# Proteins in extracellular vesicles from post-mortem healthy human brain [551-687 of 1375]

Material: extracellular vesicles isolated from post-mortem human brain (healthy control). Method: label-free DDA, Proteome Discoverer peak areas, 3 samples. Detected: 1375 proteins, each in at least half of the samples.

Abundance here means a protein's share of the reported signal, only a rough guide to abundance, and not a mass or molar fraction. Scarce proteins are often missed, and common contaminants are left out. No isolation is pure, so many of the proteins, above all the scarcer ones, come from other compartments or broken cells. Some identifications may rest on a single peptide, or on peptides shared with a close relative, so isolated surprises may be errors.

551. PCMT1 Protein-L-isoaspartate(D-aspartate) O-methyltransferase [P22061] — 190 ppm, annotated in: cytoplasm and cytosol
552. AHSA1 Activator of 90 kDa heat shock protein ATPase homolog 1 [O95433] — 190 ppm, annotated in: cytoplasm and cytosol
553. SLC2A1 Solute carrier family 2, facilitated glucose transporter member 1 [P11166] — 190 ppm, annotated in: cell membrane and melanosome
554. GGCT Gamma-glutamylcyclotransferase [O75223] — 190 ppm
555. RPH3A Rabphilin-3A [Q9Y2J0] — 180 ppm, annotated in: cytoplasmic vesicle and secretory vesicle
556. TPD52 Tumor protein D52 [P55327] — 180 ppm
557. HAGH Hydroxyacylglutathione hydrolase, mitochondrial [Q16775] — 180 ppm, annotated in: mitochondrion and cytoplasm
558. PIGR Polymeric immunoglobulin receptor [P01833] — 180 ppm, annotated in: cell membrane and secreted
559. STX7 Syntaxin-7 [O15400] — 180 ppm, annotated in: early endosome membrane
560. PSMA6 Proteasome subunit alpha type-6 [P60900] — 180 ppm, annotated in: cytoplasm and nucleus
561. HPCAL1 Hippocalcin-like protein 1 [P37235] — 180 ppm, annotated in: membrane
562. FBXO2 F-box only protein 2 [Q9UK22] — 180 ppm, annotated in: cytoplasm and microsome membrane
563. GNB5 Guanine nucleotide-binding protein subunit beta-5 [O14775] — 180 ppm, annotated in: membrane
564. GPX4 Phospholipid hydroperoxide glutathione peroxidase GPX4 [P36969] — 180 ppm, seen in 2 of 3, annotated in: mitochondrion and cytoplasm
565. NME1 Nucleoside diphosphate kinase A [P15531] — 180 ppm, annotated in: cytoplasm and nucleus
566. TALDO1 Transaldolase [P37837] — 180 ppm, annotated in: nucleus and cytoplasm
567. ENOPH1 Enolase-phosphatase E1 [Q9UHY7] — 180 ppm, annotated in: cytoplasm and nucleus
568. NECAP1 Adaptin ear-binding coat-associated protein 1 [Q8NC96] — 180 ppm, annotated in: cytoplasmic vesicle and clathrin-coated vesicle membrane
569. CCNY Cyclin-Y [Q8ND76] — 180 ppm, annotated in: cell membrane and nucleus
570. CDC37 Hsp90 co-chaperone Cdc37 [Q16543] — 180 ppm, annotated in: cytoplasm
571. PHGDH D-3-phosphoglycerate dehydrogenase [O43175] — 180 ppm
572. OR1M1 Olfactory receptor 1M1 [Q8NGA1] — 180 ppm, seen in 2 of 3, annotated in: cell membrane
573. PAK2 Serine/threonine-protein kinase PAK 2 [Q13177] — 170 ppm, annotated in: cytoplasm and nucleus
574. STXBP5 Syntaxin-binding protein 5 [Q5T5C0] — 170 ppm, annotated in: cytoplasm and cell membrane
575. RAB18 Ras-related protein Rab-18 [Q9NP72] — 170 ppm, annotated in: endoplasmic reticulum and Golgi
576. EEF2 Elongation factor 2 [P13639] — 170 ppm, annotated in: cytoplasm and nucleus
577. STUM Protein stum homolog [Q69YW2] — 170 ppm, seen in 2 of 3, annotated in: membrane
578. RAC3 Ras-related C3 botulinum toxin substrate 3 [P60763] — 170 ppm, annotated in: cytoplasm and endomembrane system
579. ARL6IP5 PRA1 family protein 3 [O75915] — 170 ppm, annotated in: endoplasmic reticulum and cell membrane
580. LHPP Phospholysine phosphohistidine inorganic pyrophosphate phosphatase [Q9H008] — 170 ppm, annotated in: cytoplasm and nucleus
581. DLG1 Disks large homolog 1 [Q12959] — 170 ppm, annotated in: cell membrane and basolateral cell membrane
582. APOE Apolipoprotein E [P02649] — 170 ppm, annotated in: secreted and extracellular space
583. CCT4 T-complex protein 1 subunit delta [P50991] — 170 ppm, annotated in: cytoplasm and melanosome
584. FYN Tyrosine-protein kinase Fyn [P06241] — 170 ppm, annotated in: cytoplasm and nucleus
585. PRKCG Protein kinase C gamma type [P05129] — 170 ppm, annotated in: cytoplasm and perinuclear region
586. RGS7 Regulator of G-protein signaling 7 [P49802] — 170 ppm, annotated in: cytoplasm and cytosol
587. NDRG4 Protein NDRG4 [Q9ULP0] — 170 ppm, annotated in: cytoplasm and cytosol
588. A2M Alpha-2-macroglobulin [P01023] — 170 ppm, annotated in: secreted
589. PSMC6 26S proteasome regulatory subunit 10B [P62333] — 170 ppm, annotated in: cytoplasm and nucleus
590. HSPD1 60 kDa heat shock protein, mitochondrial [P10809] — 170 ppm, annotated in: mitochondrion
591. SCN2B Sodium channel regulatory subunit beta-2 [O60939] — 170 ppm, seen in 2 of 3, annotated in: cell membrane and cell projection
592. CS Citrate synthase, mitochondrial [O75390] — 170 ppm, annotated in: mitochondrion
593. CDH13 Cadherin-13 [P55290] — 170 ppm, annotated in: cell membrane and cytoplasm
594. IDH2 Isocitrate dehydrogenase [NADP], mitochondrial [P48735] — 170 ppm, annotated in: mitochondrion
595. VDAC3 Non-selective voltage-gated ion channel VDAC3 [Q9Y277] — 170 ppm, annotated in: mitochondrion and membrane
596. ACLY ATP-citrate synthase [P53396] — 160 ppm, annotated in: cytoplasm and cytosol
597. PKP4 Plakophilin-4 [Q99569] — 160 ppm, annotated in: cell junction and desmosome
598. SLC44A1 Choline transporter-like protein 1 [Q8WWI5] — 160 ppm, annotated in: cell membrane and mitochondrion
599. SLC30A3 Probable proton-coupled zinc antiporter SLC30A3 [Q99726] — 160 ppm, annotated in: cytoplasmic vesicle and secretory vesicle
600. GJB6 Gap junction beta-6 protein [O95452] — 160 ppm, annotated in: cell membrane and cell junction
601. CA4 Carbonic anhydrase 4 [P22748] — 160 ppm, annotated in: cell membrane
602. SIRT2 NAD-dependent protein deacetylase sirtuin-2 [Q8IXJ6] — 160 ppm, annotated in: nucleus and cytoplasm
603. NCALD Neurocalcin-delta [P61601] — 160 ppm
604. KPNB1 Importin subunit beta-1 [Q14974] — 160 ppm, annotated in: cytoplasm and nucleus
605. PCBP2 Poly(rC)-binding protein 2 [Q15366] — 160 ppm, annotated in: nucleus and cytoplasm
606. CNTFR Ciliary neurotrophic factor receptor subunit alpha [P26992] — 160 ppm, annotated in: cell membrane
607. CACYBP Calcyclin-binding protein [Q9HB71] — 160 ppm, annotated in: nucleus and cytoplasm
608. HNRNPK Heterogeneous nuclear ribonucleoprotein K [P61978] — 160 ppm, annotated in: cytoplasm and nucleus
609. SLC12A5 Solute carrier family 12 member 5 [Q9H2X9] — 160 ppm, annotated in: cell membrane and cell projection
610. RGS17 Regulator of G-protein signaling 17 [Q9UGC6] — 160 ppm, annotated in: membrane and synapse
611. CAP2 Adenylyl cyclase-associated protein 2 [P40123] — 160 ppm, annotated in: cell membrane
612. GABRA1 Gamma-aminobutyric acid receptor subunit alpha-1 [P14867] — 160 ppm, annotated in: postsynaptic cell membrane and cell membrane
613. CADM2 Cell adhesion molecule 2 [Q8N3J6] — 160 ppm, annotated in: cell membrane and synapse
614. LTA4H Leukotriene A-4 hydrolase [P09960] — 160 ppm, annotated in: cytoplasm
615. WDR1 WD repeat-containing protein 1 [O75083] — 160 ppm, annotated in: cytoplasm and cytoskeleton
616. ARPC3 Actin-related protein 2/3 complex subunit 3 [O15145] — 160 ppm, annotated in: cytoplasm and cytoskeleton
617. NCEH1 Neutral cholesterol ester hydrolase 1 [Q6PIU2] — 160 ppm, annotated in: cell membrane and microsome
618. ALDH6A1 Methylmalonate-semialdehyde/malonate-semialdehyde dehydrogenase [acylating], mitochondrial [Q02252] — 160 ppm, annotated in: mitochondrion
619. IGKV3D-20 Immunoglobulin kappa variable 3D-20 [A0A0C4DH25] — 160 ppm, annotated in: secreted and cell membrane
620. DLD Dihydrolipoyl dehydrogenase, mitochondrial [P09622] — 160 ppm, annotated in: mitochondrion and nucleus
621. YKT6 Synaptobrevin homolog YKT6 [O15498] — 160 ppm, annotated in: cytoplasm and cytosol
622. AHCYL2 Adenosylhomocysteinase 3 [Q96HN2] — 160 ppm, annotated in: cytoplasm and microsome
623. MAP6 Microtubule-associated protein 6 [Q96JE9] — 160 ppm, annotated in: cytoplasm and cytoskeleton
624. ARL6IP1 ADP-ribosylation factor-like protein 6-interacting protein 1 [Q15041] — 150 ppm, annotated in: endomembrane system and endoplasmic reticulum
625. VPS26B Vacuolar protein sorting-associated protein 26B [Q4G0F5] — 150 ppm, annotated in: cytoplasm and membrane
626. ICAM1 Intercellular adhesion molecule 1 [P05362] — 150 ppm, annotated in: membrane
627. PPP5C Serine/threonine-protein phosphatase 5 [P53041] — 150 ppm, annotated in: nucleus and cytoplasm
628. CYB5R3 NADH-cytochrome b5 reductase 3 [P00387] — 150 ppm, annotated in: endoplasmic reticulum and mitochondrion
629. CUL3 Cullin-3 [Q13618] — 150 ppm, annotated in: nucleus and Golgi
630. GABBR2 Gamma-aminobutyric acid type B receptor subunit 2 [O75899] — 150 ppm, annotated in: cell membrane and postsynaptic cell membrane
631. KBTBD11 Kelch repeat and BTB domain-containing protein 11 [O94819] — 150 ppm
632. ACTR2 Actin-related protein 2 [P61160] — 150 ppm, annotated in: cytoplasm and cytoskeleton
633. GLOD4 Glyoxalase domain-containing protein 4 [Q9HC38] — 150 ppm, annotated in: mitochondrion
634. USP5 Ubiquitin carboxyl-terminal hydrolase 5 [P45974] — 150 ppm, annotated in: cytoplasm and stress granule
635. NTM Neurotrimin [Q9P121] — 150 ppm, annotated in: cell membrane
636. PLXNB1 Plexin-B1 [O43157] — 150 ppm, annotated in: cell membrane and secreted
637. RAB27B Ras-related protein Rab-27B [O00194] — 150 ppm, annotated in: membrane and late endosome
638. BAIAP2 BAR/IMD domain-containing adapter protein 2 [Q9UQB8] — 150 ppm, annotated in: cytoplasm and membrane
639. ARPC2 Actin-related protein 2/3 complex subunit 2 [O15144] — 150 ppm, annotated in: cytoplasm and cytoskeleton
640. WARS1 Tryptophan--tRNA ligase, cytoplasmic [P23381] — 150 ppm, annotated in: cytoplasm
641. ADAM10 Disintegrin and metalloproteinase domain-containing protein 10 [O14672] — 150 ppm, annotated in: cell membrane and Golgi
642. HDHD2 Haloacid dehalogenase-like hydrolase domain-containing protein 2 [Q9H0R4] — 150 ppm
643. GABRB1 Gamma-aminobutyric acid receptor subunit beta-1 [P18505] — 150 ppm, annotated in: postsynaptic cell membrane and cell membrane
644. GABRB2 Gamma-aminobutyric acid receptor subunit beta-2 [P47870] — 150 ppm, annotated in: postsynaptic cell membrane and cell membrane
645. ALCAM CD166 antigen [Q13740] — 150 ppm, annotated in: cell membrane and cell projection
646. TPT1 Translationally-controlled tumor protein [P13693] — 150 ppm, annotated in: cytoplasm
647. RAP1GDS1 Rap1 GTPase-GDP dissociation stimulator 1 [P52306] — 140 ppm, annotated in: cytoplasm and cytosol
648. NCSTN Nicastrin [Q92542] — 140 ppm, annotated in: membrane and cytoplasmic vesicle membrane
649. VAT1 Synaptic vesicle membrane protein VAT-1 homolog [Q99536] — 140 ppm, annotated in: cytoplasm and mitochondrion
650. UBE2V2 Ubiquitin-conjugating enzyme E2 variant 2 [Q15819] — 140 ppm
651. VDAC1 Non-selective voltage-gated ion channel VDAC1 [P21796] — 140 ppm, annotated in: mitochondrion and cell membrane
652. EPS8L3 Epidermal growth factor receptor kinase substrate 8-like protein 3 [Q8TE67] — 140 ppm, seen in 2 of 3, annotated in: cytoplasm
653. RAB23 Ras-related protein Rab-23 [Q9ULC3] — 140 ppm, annotated in: cell membrane and cytoplasm
654. ACTN2 Alpha-actinin-2 [P35609] — 140 ppm, annotated in: cytoplasm and myofibril
655. SLC32A1 Vesicular inhibitory amino acid transporter [Q9H598] — 140 ppm, annotated in: cytoplasmic vesicle membrane and presynapse
656. MAPRE2 Microtubule-associated protein RP/EB family member 2 [Q15555] — 140 ppm, seen in 2 of 3, annotated in: cytoplasm and cytoskeleton
657. HAPLN4 Hyaluronan and proteoglycan link protein 4 [Q86UW8] — 140 ppm, annotated in: secreted and extracellular space
658. GNG7 Guanine nucleotide-binding protein G(I)/G(S)/G(O) subunit gamma-7 [O60262] — 140 ppm, seen in 2 of 3, annotated in: cell membrane
659. LYN Tyrosine-protein kinase Lyn [P07948] — 140 ppm, annotated in: cell membrane and nucleus
660. PSMA1 Proteasome subunit alpha type-1 [P25786] — 140 ppm, annotated in: cytoplasm and nucleus
661. DPYSL4 Dihydropyrimidinase-related protein 4 [O14531] — 140 ppm, annotated in: cytoplasm
662. COTL1 Coactosin-like protein [Q14019] — 140 ppm, annotated in: cytoplasm and cytoskeleton
663. RFTN2 Raftlin-2 [Q52LD8] — 140 ppm, annotated in: cell membrane
664. PSMB1 Proteasome subunit beta type-1 [P20618] — 140 ppm, annotated in: cytoplasm and nucleus
665. CRYZ Quinone oxidoreductase [Q08257] — 140 ppm, annotated in: cytoplasm
666. INPP5A Inositol polyphosphate-5-phosphatase A [Q14642] — 140 ppm, annotated in: cell membrane and cell projection
667. ALDH1A1 Aldehyde dehydrogenase 1A1 [P00352] — 140 ppm, annotated in: cytoplasm and cytosol
668. AGAP3 Arf-GAP with GTPase, ANK repeat and PH domain-containing protein 3 [Q96P47] — 140 ppm, annotated in: cytoplasm
669. PPP2R2A Serine/threonine-protein phosphatase 2A 55 kDa regulatory subunit B alpha isoform [P63151] — 140 ppm
670. GAD2 Glutamate decarboxylase 2 [Q05329] — 130 ppm, annotated in: cytoplasm and cytosol
671. SERPINA1 Alpha-1-antitrypsin [P01009] — 130 ppm, annotated in: secreted and endoplasmic reticulum
672. CAT Catalase [P04040] — 130 ppm, annotated in: peroxisome
673. ASS1 Argininosuccinate synthase [P00966] — 130 ppm, annotated in: cytoplasm and cytosol
674. DLG4 Disks large homolog 4 [P78352] — 130 ppm, annotated in: cell membrane and postsynaptic density
675. ARL15 ADP-ribosylation factor-like protein 15 [Q9NXU5] — 130 ppm
676. SARS1 Serine--tRNA ligase, cytoplasmic [P49591] — 130 ppm, annotated in: cytoplasm and nucleus
677. HSPA9 Stress-70 protein, mitochondrial [P38646] — 130 ppm, annotated in: mitochondrion and nucleus
678. DCTN1 Dynactin subunit 1 [Q14203] — 130 ppm, annotated in: cytoplasm and cytoskeleton
679. FN3K Fructosamine-3-kinase [Q9H479] — 130 ppm
680. AKR7A2 Aflatoxin B1 aldehyde reductase member 2 [O43488] — 130 ppm, annotated in: mitochondrion and Golgi
681. GNPDA2 Glucosamine-6-phosphate deaminase 2 [Q8TDQ7] — 130 ppm, annotated in: cytoplasm
682. ETFA Electron transfer flavoprotein subunit alpha, mitochondrial [P13804] — 130 ppm, annotated in: mitochondrion
683. CHMP6 Charged multivesicular body protein 6 [Q96FZ7] — 130 ppm, annotated in: endomembrane system and endosome membrane
684. SH3GL3 Endophilin-A3 [Q99963] — 130 ppm, annotated in: cytoplasm and early endosome membrane
685. SYNGR3 Synaptogyrin-3 [O43761] — 130 ppm, seen in 2 of 3, annotated in: cytoplasmic vesicle and secretory vesicle
686. TXNL1 Thioredoxin-like protein 1 [O43396] — 130 ppm, seen in 2 of 3, annotated in: cytoplasm and nucleus
687. SMAP1 Stromal membrane-associated protein 1 [Q8IYB5] — 130 ppm, annotated in: cell membrane